**GTP cyclohydrolase-2 (ribA) in Helicobacter pylori**

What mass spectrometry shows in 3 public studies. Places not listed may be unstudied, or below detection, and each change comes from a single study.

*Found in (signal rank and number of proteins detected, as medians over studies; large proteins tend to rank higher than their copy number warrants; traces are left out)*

• cultured cells; no. 520 of 1100 (3 studies, 500 to 1200)

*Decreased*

• trypsin shaving vs no trypsin, 20 min, unfixed cells — shaving supernatant of live Helicobacter pylori strain J99 cells — 1.6-fold (n=4)

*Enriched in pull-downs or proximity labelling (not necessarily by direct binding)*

• Metro-P1 probe pull-down vs DMSO — avidin pull-downs of probe-labelled Helicobacter pylori 26695 cells — 2-fold (n=3)